Gm20671 – Uncharacterized protein in Mus musculus

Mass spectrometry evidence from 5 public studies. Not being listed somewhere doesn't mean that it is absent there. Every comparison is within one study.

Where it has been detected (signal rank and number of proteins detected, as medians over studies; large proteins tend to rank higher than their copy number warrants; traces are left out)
KP-1 cells; rank 2300 of 3600 (1 study)
posterior presomitic mesoderm; rank 4300 of 7400 (1 study)
anterior presomitic mesoderm; rank 4300 of 7500 (1 study)
striatum; rank 4500 of 7800 (1 study)
somites; rank 4500 of 7500 (1 study)
Th2 cells; rank 4400 of 7100 (1 study)

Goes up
CD3/CD28 stimulation for 48 h vs not stimulated, Foxk1 knockout, in CD8+ T cells from wild-type mice: 2.9x (n=4)